## EM (Em protein), Triticum aestivum [P04568]

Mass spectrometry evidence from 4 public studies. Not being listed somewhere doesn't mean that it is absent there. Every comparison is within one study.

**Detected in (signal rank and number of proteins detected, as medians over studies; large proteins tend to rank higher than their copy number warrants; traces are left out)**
* wheat flour; #230 of 1900 (1 study)
* yeast bread (Triticum aestivum with Saccharomyces cerevisiae); #210 of 1400 (1 study)
* sourdough bread (microbial community with Triticum aestivum); #240 of 1800 (1 study)
* sourdough (microbial community with Triticum aestivum); #460 of 2500 (1 study)

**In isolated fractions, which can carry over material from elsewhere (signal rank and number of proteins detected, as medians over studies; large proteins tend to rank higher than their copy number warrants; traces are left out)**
* grain flour, salt-soluble albumin and globulin extract; #35 of 180 (1 study)
* grain, chloroform-methanol extract; #26 of 85 (1 study)
* grain flour, albumin/globulin extract; #83 of 430 (1 study)